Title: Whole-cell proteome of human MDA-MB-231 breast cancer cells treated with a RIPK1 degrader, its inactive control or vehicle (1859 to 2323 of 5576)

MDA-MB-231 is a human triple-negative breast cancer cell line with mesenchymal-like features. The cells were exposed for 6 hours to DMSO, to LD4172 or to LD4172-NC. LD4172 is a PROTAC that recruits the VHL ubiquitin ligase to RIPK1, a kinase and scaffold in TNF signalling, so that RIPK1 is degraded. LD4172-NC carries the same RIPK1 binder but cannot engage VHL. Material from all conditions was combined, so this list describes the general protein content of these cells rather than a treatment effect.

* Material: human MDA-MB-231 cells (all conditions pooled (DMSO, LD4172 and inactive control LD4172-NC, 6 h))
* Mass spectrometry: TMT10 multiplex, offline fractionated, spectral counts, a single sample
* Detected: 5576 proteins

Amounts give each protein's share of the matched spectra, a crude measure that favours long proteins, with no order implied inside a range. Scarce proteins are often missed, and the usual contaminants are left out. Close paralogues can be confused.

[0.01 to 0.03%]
* ABCB10
* ACAT2
* ACSF3
* ACSS2
* ACTR1A
* ADAM9
* ADGRF5
* AGK
* AGO2
* AIFM2
* AIMP2
* AK1
* AK4
* AKAP1
* AKAP17A
* ALCAM
* ALDH4A1
* ALPP
* AMOTL2
* ANAPC5
* ANAPC7
* ANKZF1
* ANXA8L1
* APP
* APRT
* ARFGEF1
* ARFIP1
* ARHGAP17
* ARHGAP26
* ARHGEF7
* ARPC2
* ARPC4
* ARPC5
* ARPIN
* ASAP2
* ASL
* ASPM
* ATG2B
* ATP1B3
* ATP5PF
* ATP6V1E1
* ATP6V1H
* BCAR1
* BCAT1
* BMP2K
* BRD4
* BRD8
* BTN2A1
* C8orf33
* CAB39
* CARMIL1
* CARS2
* CAV1
* CBR1
* CCDC47
* CCDC50
* CCDC86
* CCHCR1
* CCND1
* CDC16
* CDK12
* CDK2
* CDKAL1
* CDYL
* CHAF1A
* CHCHD3
* CHD2
* CHERP
* CHMP4B
* CHPF2
* CLCN7
* CLPB
* CNDP2
* CNOT3
* COG3
* COPE
* COPS3
* COTL1
* COX5B
* CPSF2
* CRK
* CRLF3
* CSNK2A1
* CSRP2
* CSTF2
* CTBP2
* CTSZ
* CYB5R1
* CYB5R3
* CYRIB
* DCAF5
* DCBLD2
* DCPS
* DDRGK1
* DDX41
* DECR1
* DEF6
* DHX37
* DIABLO
* DLGAP4
* DVL2
* DYNC1LI1
* EBNA1BP2
* ECE1
* ECHDC1
* ECI2
* EIF2AK2
* EIF2B3
* EIF4E
* ELOA
* EMD
* EML2
* ENDOD1
* EPHX1
* EPN1
* ERLIN2
* ETFA
* EVI5L
* EXOC1
* EXOC5
* EXOSC7
* FAF1
* FAM114A2
* FAM3C
* FBL
* FBP1
* FBXW11
* FDPS
* FHL2
* FKBP3
* FMR1
* FNDC3B
* FOXK1
* FRG1
* FUS
* FUT8
* GALNT10
* GAS6
* GATAD2B
* GBA1
* GHDC
* GIPC1
* GIT2
* GLE1
* GMPPA
* GNA11
* GNAI3
* GNPAT
* GOLGA1
* GOLPH3
* GPS1
* GSPT1
* GTF3C5
* HBS1L
* HEG1
* HERC5
* HIBCH
* HINT1
* HIP1
* HLTF
* HMGN2
* HNRNPF
* HOMER3
* HPCAL1
* HPRT1
* HSPE1
* HTRA1
* IFIT2
* IFT74
* IGSF8
* IKBKB
* INCENP
* INTS13
* IPO8
* IRF2BP2
* IRS1
* ITGB5
* ITSN2
* JAK1
* JMJD1C
* JPT2
* KIF13A
* KIF1C
* KIF21A
* KIF3B
* KIFBP
* KPNA3
* KRI1
* LAMP2
* LIG1
* LIN7C
* LLGL1
* LPP
* LRCH4
* LRRC8A
* LRWD1
* LSM14A
* LTBP1
* MADD
* MALT1
* MAN2A1
* MAP1S
* MAP3K4
* MAP7D3
* MARK2
* ME1
* ME2
* MED1
* MELK
* MFN2
* MICAL1
* MICALL1
* MIF
* MIPEP
* MKLN1
* MLH1
* MLPH
* MOCOS
* MORC3
* MOV10
* MRPS2
* MRPS23
* MRRF
* MTCH1
* MTHFD1L
* MTPAP
* MXRA7
* MYEF2
* NAA10
* NAA30
* NADK2
* NAV1
* NCBP2
* NCDN
* NDUFB10
* NDUFS4
* NDUFV1
* NEDD1
* NEK9
* NELFE
* NEURL4
* NHLRC2
* NLE1
* NMT1
* NOM1
* NPC1
* NR2F2
* NRP2
* NSD2
* NSUN5
* NUDCD1
* NUDT5
* NUMB
* NUP54
* NUP58
* OAT
* ODR4
* OFD1
* OGA
* PAFAH1B3
* PAPSS1
* PBRM1
* PCBP2
* PCYT2
* PDE12
* PDHX
* PDLIM1
* PDP1
* PELO
* PEX14
* PEX5
* PGGT1B
* PHRF1
* PICALM
* PITPNB
* PLOD1
* PNO1
* POLDIP3
* POLE
* POLR1B
* POLR1C
* PPME1
* PPP5C
* PRDX4
* PRDX5
* PRKCD
* PRP4K
* PRPF4
* PRPF40A
* PRPS1
* PSAT1
* PSMA2
* PSMA4
* PSMB3
* PSMB5
* PSMC4
* PSMD13
* PSMD8
* PSME3
* PSME4
* PSPC1
* PTCD3
* PTGES2
* PTGR2
* PTPN2
* PUM3
* PUS1
* PUS7
* RAB10
* RAB18
* RAB35
* RAB7A
* RALGAPA1
* RANBP10
* RANBP9
* RAPGEF6
* RAPH1
* RARS2
* RASA1
* RBBP4
* RBL1
* RBM17
* RBM5
* RCN2
* RDH14
* RDX
* RECQL
* RFC2
* RFC3
* RFC4
* RIN1
* RIOX1
* RIPK1
* RMDN3
* RNF10
* RNF169
* RPAP1
* RPL10
* RPL18A
* RPL27A
* RPL28
* RPL34
* RPL36
* RPL36A
* RPS6KA4
* RRP1B
* RRS1
* RTN4
* SAAL1
* SARS2
* SCAMP3
* SCFD1
* SCRN1
* SDAD1
* SDF4
* SEC23B
* SEC24A
* SEC24B
* SEC61A1
* SEC62
* SELENBP1
* SELENOO
* SEMA7A
* SERPINE1
* SGPL1
* SGTA
* SH3BP4
* SH3KBP1
* SHCBP1
* SHROOM2
* SIK3
* SIPA1L3
* SIRT1
* SKP1
* SLAIN2
* SLBP
* SLC12A7
* SLC2A1
* SLC39A10
* SLC7A5
* SMARCA2
* SMARCE1
* SNAP29
* SNRPA
* SNX12
* SNX4
* SNX7
* SORD
* SORT1
* SPAG1
* SPANXD/SPANXC
* SPTBN2
* SPTLC2
* SRA1
* SRBD1
* SRM
* SSH3
* SSRP1
* STAG1
* STARD13
* STRAP
* STT3A
* STXBP1
* SUN2
* SYNE1
* SYNE3
* TAB2
* TACC2
* TAF5
* TARDBP
* TARS2
* TBCC
* TBCE
* TCF20
* TIMP3
* TM9SF1
* TMEM30A
* TMEM63A
* TP53BP2
* TRAPPC10
* TRIM32
* TRMT10C
* TSC1
* TST
* TUBGCP6
* TYK2
* U2AF1
* UAP1L1
* UBA3
* UBE2K
* UBE2T
* UBQLN1
* UBTF
* UCKL1
* UFD1
* UFL1
* UPF2
* UQCRFS1
* USP25
* USP8
* VAMP2
* VAPA
* VPS16
* VPS26A
* VPS35L
* VPS45
* VPS4B
* VPS51
* WASL
* WBP11
* WDR26
* WDR3
* WDR62
* WFS1
* WTAP
* XPO4
* YBX3
* YKT6
* ZC3H4
* ZC3H7B
* ZFP91
* ZFYVE16
* ZNF318
* ZW10
* ZYX